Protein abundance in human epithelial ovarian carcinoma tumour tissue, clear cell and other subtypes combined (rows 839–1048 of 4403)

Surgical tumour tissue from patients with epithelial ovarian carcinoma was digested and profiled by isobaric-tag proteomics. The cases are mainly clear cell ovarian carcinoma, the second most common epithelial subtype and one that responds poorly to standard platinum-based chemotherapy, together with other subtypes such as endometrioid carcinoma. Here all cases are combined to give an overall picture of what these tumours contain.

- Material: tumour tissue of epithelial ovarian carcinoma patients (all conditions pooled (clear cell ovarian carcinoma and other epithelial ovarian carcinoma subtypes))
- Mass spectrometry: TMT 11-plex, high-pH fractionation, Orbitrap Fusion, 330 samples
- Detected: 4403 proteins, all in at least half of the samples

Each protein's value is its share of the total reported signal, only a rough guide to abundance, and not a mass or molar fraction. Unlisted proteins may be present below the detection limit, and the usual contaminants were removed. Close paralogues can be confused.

Symbol	Accession	Protein name	Abundance (%)	Detected in
NUCB1	Q02818	Nucleobindin-1	0.022	330/330
BUB3	O43684	Mitotic checkpoint protein BUB3	0.022	330/330
CPT2	P23786	Carnitine O-palmitoyltransferase 2, mitochondrial	0.022	330/330
CAPZA2	P47755	F-actin-capping protein subunit alpha-2	0.022	330/330
SLC3A2	P08195	Amino acid transporter heavy chain SLC3A2	0.022	330/330
DKC1	O60832	H/ACA ribonucleoprotein complex subunit DKC1	0.022	330/330
PSMA4	P25789	Proteasome subunit alpha type-4	0.022	330/330
GOT1	P17174	Aspartate aminotransferase, cytoplasmic	0.022	330/330
CYRIB	Q9NUQ9	CYFIP-related Rac1 interactor B	0.022	330/330
BCLAF1	Q9NYF8	Bcl-2-associated transcription factor 1	0.022	330/330
TCOF1	Q13428	Treacle protein	0.022	330/330
FLNC	Q14315	Filamin-C	0.021	330/330
LPP	Q93052	Lipoma-preferred partner	0.021	330/330
RAB10	P61026	Ras-related protein Rab-10	0.021	330/330
HINT1	P49773	Adenosine 5'-monophosphoramidase HINT1	0.021	330/330
SCRIB	Q14160	Protein scribble homolog	0.021	330/330
BLVRA	P53004	Biliverdin reductase A	0.021	330/330
USO1	O60763	General vesicular transport factor p115	0.021	330/330
EML4	Q9HC35	Echinoderm microtubule-associated protein-like 4	0.021	330/330
SEC13	P55735	Protein SEC13 homolog	0.021	330/330
MAPK1	P28482	Mitogen-activated protein kinase 1	0.021	330/330
HARS1	P12081	Histidine--tRNA ligase, cytoplasmic	0.021	330/330
SRSF2	Q01130	Serine/arginine-rich splicing factor 2	0.021	330/330
CPSF6	Q16630	Cleavage and polyadenylation specificity factor subunit 6	0.021	330/330
IGFBP7	Q16270	Insulin-like growth factor-binding protein 7	0.021	330/330
PSMC5	P62195	26S proteasome regulatory subunit 8	0.021	330/330
PUF60	Q9UHX1	Poly(U)-binding-splicing factor PUF60	0.021	330/330
IGKV2-40	A0A087WW87	Immunoglobulin kappa variable 2-40	0.021	300/330
ABCD3	P28288	ATP-binding cassette sub-family D member 3	0.021	330/330
TKFC	Q3LXA3	Triokinase/FMN cyclase	0.021	330/330
CTSZ	Q9UBR2	Cathepsin Z	0.021	330/330
LIMA1	Q9UHB6	LIM domain and actin-binding protein 1	0.02	330/330
PDLIM7	Q9NR12	PDZ and LIM domain protein 7	0.02	330/330
CBX3	Q13185	Chromobox protein homolog 3	0.02	330/330
DNAJB1	P25685	DnaJ homolog subfamily B member 1	0.02	330/330
RPL36A	P83881	Large ribosomal subunit protein eL42	0.02	330/330
RPA1	P27694	Replication protein A 70 kDa DNA-binding subunit	0.02	330/330
SRP14	P37108	Signal recognition particle 14 kDa protein	0.02	330/330
MT-CO2	P00403	Cytochrome c oxidase subunit 2	0.02	330/330
EHD4	Q9H223	EH domain-containing protein 4	0.02	330/330
PSPC1	Q8WXF1	Paraspeckle component 1	0.02	330/330
S100A4	P26447	Protein S100-A4	0.02	330/330
CDC37	Q16543	Hsp90 co-chaperone Cdc37	0.02	330/330
FKBP9	O95302	Peptidyl-prolyl cis-trans isomerase FKBP9	0.02	330/330
IGF2R	P11717	Cation-independent mannose-6-phosphate receptor	0.02	330/330
ECI1	P42126	Enoyl-CoA delta isomerase 1, mitochondrial	0.02	330/330
EIF5B	O60841	Eukaryotic translation initiation factor 5B	0.02	330/330
FKBP10	Q96AY3	Peptidyl-prolyl cis-trans isomerase FKBP10	0.02	330/330
MIF	P14174	Macrophage migration inhibitory factor	0.02	330/330
PSMB6	P28072	Proteasome subunit beta type-6	0.02	330/330
CSDE1	O75534	Cold shock domain-containing protein E1	0.02	330/330
TMED9	Q9BVK6	Transmembrane emp24 domain-containing protein 9	0.02	330/330
SAE1	Q9UBE0	SUMO-activating enzyme subunit 1	0.02	330/330
ATP13A1	Q9HD20	Endoplasmic reticulum transmembrane helix translocase	0.02	330/330
MAPRE1	Q15691	Microtubule-associated protein RP/EB family member 1	0.02	330/330
CYCS	P99999	Cytochrome c	0.02	330/330
ABHD11	Q8NFV4	sn-1-specific diacylglycerol lipase ABHD11	0.02	330/330
EIF4H	Q15056	Eukaryotic translation initiation factor 4H	0.02	330/330
TMED4	Q7Z7H5	Transmembrane emp24 domain-containing protein 4	0.02	330/330
RBM39	Q14498	RNA-binding protein 39	0.02	330/330
RBBP4	Q09028	Histone-binding protein RBBP4	0.02	330/330
AHSA1	O95433	Activator of 90 kDa heat shock protein ATPase homolog 1	0.02	330/330
RNASET2	O00584	Ribonuclease T2	0.02	330/330
MX1	P20591	Interferon-induced GTP-binding protein Mx1	0.02	330/330
FAU	P62861	Ubiquitin-like FUBI-ribosomal protein eS30 fusion protein	0.02	330/330
TRIM25	Q14258	E3 ubiquitin/ISG15 ligase TRIM25	0.02	330/330
S100A13	Q99584	Protein S100-A13	0.02	330/330
PRPF6	O94906	Pre-mRNA-processing factor 6	0.02	330/330
AIMP1	Q12904	Aminoacyl tRNA synthase complex-interacting multifunctional protein 1	0.02	330/330
SMARCA5	O60264	SWI/SNF-related matrix-associated actin-dependent regulator of chromatin subfamily A member 5	0.02	330/330
ATP1B1	P05026	Sodium/potassium-transporting ATPase subunit beta-1	0.02	330/330
ALDOC	P09972	Fructose-bisphosphate aldolase C	0.02	330/330
AP3B1	O00203	AP-3 complex subunit beta-1	0.02	330/330
MAOA	P21397	Amine oxidase [flavin-containing] A	0.02	330/330
RAD50	Q92878	DNA repair protein RAD50	0.02	330/330
TMSB4X	P62328	Thymosin beta-4	0.02	330/330
TMEM109	Q9BVC6	Voltage-gated monoatomic cation channel TMEM109	0.019	330/330
DDAH1	O94760	N(G),N(G)-dimethylarginine dimethylaminohydrolase 1	0.019	330/330
SERPIND1	P05546	Heparin cofactor 2	0.019	330/330
SAFB	Q15424	Scaffold attachment factor B1	0.019	330/330
PLOD1	Q02809	Procollagen-lysine,2-oxoglutarate 5-dioxygenase 1	0.019	330/330
PSMD5	Q16401	26S proteasome non-ATPase regulatory subunit 5	0.019	330/330
FLOT2	Q14254	Flotillin-2	0.019	330/330
NUDC	Q9Y266	Nuclear migration protein nudC	0.019	330/330
CYB5R1	Q9UHQ9	NADH-cytochrome b5 reductase 1	0.019	330/330
CKB	P12277	Creatine kinase B-type	0.019	330/330
UBR4	Q5T4S7	E3 ubiquitin-protein ligase UBR4	0.019	330/330
SERPINF2	P08697	Alpha-2-antiplasmin	0.019	330/330
PBXIP1	Q96AQ6	Pre-B-cell leukemia transcription factor-interacting protein 1	0.019	330/330
TOR1AIP1	Q5JTV8	Torsin-1A-interacting protein 1	0.019	330/330
PGLS	O95336	6-phosphogluconolactonase	0.019	330/330
EPB41L1	Q9H4G0	Band 4.1-like protein 1	0.019	330/330
PABPC4	Q13310	Polyadenylate-binding protein 4	0.019	330/330
NANS	Q9NR45	N-acetylneuraminate-9-phosphate synthase	0.019	330/330
PITRM1	Q5JRX3	Presequence protease, mitochondrial	0.019	330/330
HADH	Q16836	Hydroxyacyl-coenzyme A dehydrogenase, mitochondrial	0.019	330/330
IGKV3D-20	A0A0C4DH25	Immunoglobulin kappa variable 3D-20	0.019	270/330
RAB6A	P20340	Ras-related protein Rab-6A	0.019	330/330
TNPO1	Q92973	Transportin-1	0.019	330/330
ITGA6	P23229	Integrin alpha-6	0.019	330/330
ERMP1	Q7Z2K6	Endoplasmic reticulum metallopeptidase 1	0.019	330/330
EIF3L	Q9Y262	Eukaryotic translation initiation factor 3 subunit L	0.019	330/330
PGRMC1	O00264	Membrane-associated progesterone receptor component 1	0.019	330/330
PDXDC1	Q6P996	Pyridoxal-dependent decarboxylase domain-containing protein 1	0.018	330/330
MACF1	Q9UPN3	Microtubule-actin cross-linking factor 1, isoforms 1/2/3/4/5	0.018	330/330
COLGALT1	Q8NBJ5	Procollagen galactosyltransferase 1	0.018	330/330
ERAP1	Q9NZ08	Endoplasmic reticulum aminopeptidase 1	0.018	330/330
IVD	P26440	Isovaleryl-CoA dehydrogenase, mitochondrial	0.018	330/330
SLPI	P03973	Antileukoproteinase	0.018	330/330
SNX6	Q9UNH7	Sorting nexin-6	0.018	330/330
ARL6IP5	O75915	PRA1 family protein 3	0.018	330/330
AK4	P27144	Adenylate kinase 4, mitochondrial	0.018	330/330
CCDC6	Q16204	Coiled-coil domain-containing protein 6	0.018	330/330
IFI16	Q16666	Gamma-interferon-inducible protein 16	0.018	330/330
GGT1	P19440	Glutathione hydrolase 1 proenzyme	0.018	330/330
ATP5PB	P24539	ATP synthase peripheral stalk subunit b, mitochondrial	0.018	330/330
TPD52	P55327	Tumor protein D52	0.018	330/330
LIMS1	P48059	LIM and senescent cell antigen-like-containing domain protein 1	0.018	330/330
NUP210	Q8TEM1	Nuclear pore membrane glycoprotein 210	0.018	330/330
DNM1L	O00429	Dynamin-1-like protein	0.018	330/330
ETF1	P62495	Eukaryotic peptide chain release factor subunit 1	0.018	330/330
SEC23A	Q15436	Protein transport protein Sec23A	0.018	330/330
ABHD14B	Q96IU4	Putative protein-lysine deacylase ABHD14B	0.018	330/330
CD55	P08174	Complement decay-accelerating factor	0.018	330/330
USP14	P54578	Ubiquitin carboxyl-terminal hydrolase 14	0.018	330/330
C1QB	P02746	Complement C1q subcomponent subunit B	0.018	330/330
AP1G1	O43747	AP-1 complex subunit gamma-1	0.018	330/330
AK1	P00568	Adenylate kinase isoenzyme 1	0.018	330/330
TPT1	P13693	Translationally-controlled tumor protein	0.018	330/330
USP9X	Q93008	Ubiquitin carboxyl-terminal hydrolase 9X	0.018	330/330
TMED2	Q15363	Transmembrane emp24 domain-containing protein 2	0.018	330/330
MLEC	Q14165	Malectin	0.018	330/330
EEA1	Q15075	Early endosome antigen 1	0.018	330/330
CRIP2	P52943	Cysteine-rich protein 2	0.018	330/330
PRKACA	P17612	cAMP-dependent protein kinase catalytic subunit alpha	0.018	330/330
TCEA1	P23193	Transcription elongation factor A protein 1	0.018	330/330
PPP1R12A	O14974	Protein phosphatase 1 regulatory subunit 12A	0.018	330/330
SMC3	Q9UQE7	Structural maintenance of chromosomes protein 3	0.018	330/330
UBA2	Q9UBT2	SUMO-activating enzyme subunit 2	0.018	330/330
CCAR1	Q8IX12	Cell division cycle and apoptosis regulator protein 1	0.018	330/330
SNU13	P55769	NHP2-like protein 1	0.017	330/330
CALU	O43852	Calumenin	0.017	330/330
LRG1	P02750	Leucine-rich alpha-2-glycoprotein	0.017	330/330
MTCH2	Q9Y6C9	Mitochondrial carrier homolog 2	0.017	330/330
CAST	P20810	Calpastatin	0.017	330/330
LYZ	P61626	Lysozyme C	0.017	330/330
ARPC3	O15145	Actin-related protein 2/3 complex subunit 3	0.017	330/330
SEPTIN11	Q9NVA2	Septin-11	0.017	330/330
OPLAH	O14841	5-oxoprolinase	0.017	330/330
DBNL	Q9UJU6	Drebrin-like protein	0.017	330/330
GDA	Q9Y2T3	Guanine deaminase	0.017	330/330
TFRC	P02786	Transferrin receptor protein 1	0.017	330/330
GSTK1	Q9Y2Q3	Glutathione S-transferase kappa 1	0.017	330/330
CNN1	P51911	Calponin-1	0.017	330/330
EHD2	Q9NZN4	EH domain-containing protein 2	0.017	330/330
AKR7A2	O43488	Aflatoxin B1 aldehyde reductase member 2	0.017	330/330
MDK	P21741	Midkine	0.017	330/330
DDX42	Q86XP3	ATP-dependent RNA helicase DDX42	0.017	330/330
MTA2	O94776	Metastasis-associated protein MTA2	0.017	330/330
SF3A3	Q12874	Splicing factor 3A subunit 3	0.017	330/330
RDX	P35241	Radixin	0.017	330/330
ARHGDIB	P52566	Rho GDP-dissociation inhibitor 2	0.017	330/330
SGPL1	O95470	Sphingosine-1-phosphate lyase 1	0.017	330/330
USP7	Q93009	Ubiquitin carboxyl-terminal hydrolase 7	0.017	330/330
TMX1	Q9H3N1	Thioredoxin-related transmembrane protein 1	0.017	330/330
TPM3	P06753	Tropomyosin alpha-3 chain	0.017	330/330
GFUS	Q13630	GDP-L-fucose synthase	0.017	330/330
CLDN3	O15551	Claudin-3	0.017	330/330
TTR	P02766	Transthyretin	0.017	330/330
IGFBP3	P17936	Insulin-like growth factor-binding protein 3	0.017	330/330
MAOB	P27338	Amine oxidase [flavin-containing] B	0.017	330/330
PSAP	P07602	Prosaposin	0.017	330/330
AFDN	P55196	Afadin	0.017	330/330
FBLN5	Q9UBX5	Fibulin-5	0.016	330/330
PSMB4	P28070	Proteasome subunit beta type-4	0.016	330/330
CACYBP	Q9HB71	Calcyclin-binding protein	0.016	330/330
PCYOX1	Q9UHG3	Prenylcysteine oxidase 1	0.016	330/330
EHD1	Q9H4M9	EH domain-containing protein 1	0.016	330/330
ARPC5	O15511	Actin-related protein 2/3 complex subunit 5	0.016	330/330
PRMT1	Q99873	Protein arginine N-methyltransferase 1	0.016	330/330
SH3BGRL3	Q9H299	SH3 domain-binding glutamic acid-rich-like protein 3	0.016	330/330
AZGP1	P25311	Zinc-alpha-2-glycoprotein	0.016	330/330
LARP1	Q6PKG0	La-related protein 1	0.016	330/330
NOLC1	Q14978	Nucleolar and coiled-body phosphoprotein 1	0.016	330/330
STT3B	Q8TCJ2	Dolichyl-diphosphooligosaccharide--protein glycosyltransferase subunit STT3B	0.016	330/330
AHCYL1	O43865	S-adenosylhomocysteine hydrolase-like protein 1	0.016	330/330
OLFML3	Q9NRN5	Olfactomedin-like protein 3	0.016	330/330
GMPS	P49915	GMP synthase [glutamine-hydrolyzing]	0.016	330/330
DYNLL1	P63167	Dynein light chain 1, cytoplasmic	0.016	330/330
COMT	P21964	Catechol O-methyltransferase	0.016	330/330
HNRNPH2	P55795	Heterogeneous nuclear ribonucleoprotein H2	0.016	330/330
EVPL	Q92817	Envoplakin	0.016	330/330
C8A	P07357	Complement component C8 alpha chain	0.016	330/330
HNRNPAB	Q99729	Heterogeneous nuclear ribonucleoprotein A/B	0.016	330/330
KIAA1217	Q5T5P2	Sickle tail protein homolog	0.016	330/330
MAGED2	Q9UNF1	Melanoma-associated antigen D2	0.016	330/330
AK3	Q9UIJ7	GTP:AMP phosphotransferase AK3, mitochondrial	0.016	330/330
H2AC25	Q7L7L0	Histone H2A type 3	0.016	280/330
MYBBP1A	Q9BQG0	Myb-binding protein 1A	0.016	330/330
ATP2B4	P23634	Plasma membrane calcium-transporting ATPase 4	0.016	330/330
GUSB	P08236	Beta-glucuronidase	0.016	330/330
SAR1A	Q9NR31	Small COPII coat GTPase SAR1A	0.016	330/330
AGR2	O95994	Anterior gradient protein 2 homolog	0.016	330/330
OPA1	O60313	Dynamin-like GTPase OPA1, mitochondrial	0.016	330/330
ILK	Q13418	Scaffold protein ILK	0.016	330/330
DDX23	Q9BUQ8	Probable ATP-dependent RNA helicase DDX23	0.016	330/330
ANP32B	Q92688	Acidic leucine-rich nuclear phosphoprotein 32 family member B	0.016	330/330
C1R	P00736	Complement C1r subcomponent	0.016	330/330
TPP1	O14773	Tripeptidyl-peptidase 1	0.016	330/330
CDC5L	Q99459	Cell division cycle 5-like protein	0.016	330/330